# Kelch-like protein 10 (Klhl10) in Mus musculus

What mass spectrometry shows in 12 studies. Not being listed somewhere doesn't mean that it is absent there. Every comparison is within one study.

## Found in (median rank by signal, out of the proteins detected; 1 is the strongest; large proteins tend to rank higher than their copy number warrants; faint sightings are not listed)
  sperm  no. 550 of 4200 (3 studies, 440 to 920)
  testis  no. 1600 of 5200 (5 studies, 1400 to 1600)
  round spermatids  no. 2600 of 6100 (2 studies, 1700 to 3400)
  spermatogonia  no. 4600 of 7300 (1 study)

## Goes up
  sorted male germ cells from mouse testis; round spermatids vs late diplotene spermatocytes: 31× (n=3)
  sorted male germ cells from mouse testis; zygotene vs leptotene spermatocytes: quantified only in Zygotene (n=3)

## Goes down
  testis of 11-month-old male mice; human aromatase overexpression (AROM+) vs wild type: 2.4× (n=3)
  testes of adult mice; Mov10l1 conditional knockout vs littermate control: 29× (n=5)
  testis of six-week-old male C57 mice; NHWD870 (4 mg/kg, 3 weeks) vs untreated: 1.5× (n=3)

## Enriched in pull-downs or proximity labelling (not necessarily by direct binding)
  anti-IgG and anti-ASZ1 immunoprecipitates from adult wild-type mouse testis; ASZ1 pull-down vs IgG control: quantified only in ASZ1 IP (n=2)